**Streptomyces coelicolor SCO0909 Uncharacterized protein**

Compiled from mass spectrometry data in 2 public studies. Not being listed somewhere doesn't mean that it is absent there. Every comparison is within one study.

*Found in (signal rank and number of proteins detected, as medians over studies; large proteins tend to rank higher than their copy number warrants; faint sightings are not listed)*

  cultured cells	#890 of 1800 (1 study)

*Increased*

  strain 2H1I vs wild type [Streptomyces coelicolor colonies grown on SFM agar]: 4.8× (n=3)
  strain 9H1A vs wild type [Streptomyces coelicolor colonies grown on SFM agar]: 5.2× (n=3)